Eukaryotic translation elongation factor 2 (eef2.1) in Xenopus tropicalis

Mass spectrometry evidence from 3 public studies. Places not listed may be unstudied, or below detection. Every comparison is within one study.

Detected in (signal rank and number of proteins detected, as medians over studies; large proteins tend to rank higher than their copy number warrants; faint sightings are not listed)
embryo; #4 of 1900 (1 study)
toe tip; #87 of 2300 (1 study)
back skin; #97 of 2100 (1 study)
toe tip with claw; #110 of 2100 (1 study)

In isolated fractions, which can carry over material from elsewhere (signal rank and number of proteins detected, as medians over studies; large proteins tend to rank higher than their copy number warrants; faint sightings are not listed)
skin, stratum corneum; #35 of 1200 (1 study)